## PF3D7_0723800, NE-rich protein in Plasmodium falciparum

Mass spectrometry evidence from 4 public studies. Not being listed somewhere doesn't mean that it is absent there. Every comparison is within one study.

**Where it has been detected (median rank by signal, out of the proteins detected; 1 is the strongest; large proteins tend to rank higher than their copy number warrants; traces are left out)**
- gametocytes	rank 620 of 4300 (1 study)
- cultured cells	rank 940 of 3800 (2 studies, 830 to 1000)
- asexual blood stage (Plasmodium falciparum with Homo sapiens)	rank 1700 of 5900 (1 study)
- cultured cells (Plasmodium falciparum with Homo sapiens)	rank 1200 of 2500 (1 study)

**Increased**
- Plasmodium falciparum parasites in cultured human red blood cells, whole cell lysate | GID2 knockout vs wild type | 2.1× (n=5)

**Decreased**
- Plasmodium falciparum IGP2 gametocytes in cultured human red blood cells | DPL deletion vs wild type, day 12 | 1.6× (n=4)